Polar metabolites in postmortem cerebral cortex of typically developing human males (HILIC positive mode)

Frozen postmortem cerebral cortex from typically developing adult males was obtained from a brain repository, powdered under liquid nitrogen and extracted with 80% methanol. Polar metabolites were measured by HILIC liquid chromatography with positive-mode electrospray mass spectrometry. These donors served as the comparison group for a study of Fragile X syndrome.

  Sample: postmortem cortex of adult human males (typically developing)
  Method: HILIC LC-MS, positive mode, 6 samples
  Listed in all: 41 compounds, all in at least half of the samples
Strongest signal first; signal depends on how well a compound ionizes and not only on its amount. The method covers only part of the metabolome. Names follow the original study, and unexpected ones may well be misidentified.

  Creatine
  Hypoxanthine
  Proline
  Carnitine
  Nicotinamide
  Glutamine
  Arginine
  Phenylalanine
  Leucine
  Alanine
  Methionine
  Lysine
  Isoleucine
  Choline
  Tyrosine
  Glutathione
  Tryptophan
  Taurine
  Cystathionine
  Homoserine
  Threonine
  Inosine
  Ornithine
  Serine
  S-Adenosylhomocysteine
  Cystine
  Cytosine
  Guanine
  Carnosine
  Asparagine
  S-Adenosylmethionine
  Kynurenine
  Cytidine
  Glutathione disulfide
  Glycine
  NAD+
  FAD
  Hypotaurine
  Homocysteine
  NADP+
  NADPH

Creatine is by far the strongest signal, in line with the creatine–phosphocreatine energy buffer that brain relies on. Hypoxanthine ranks second, which fits purine nucleotide breakdown after death, while labile cofactors such as NAD+, NADP+ and NADPH sit near the bottom. Postmortem interval and agonal state shape the levels of such unstable metabolites.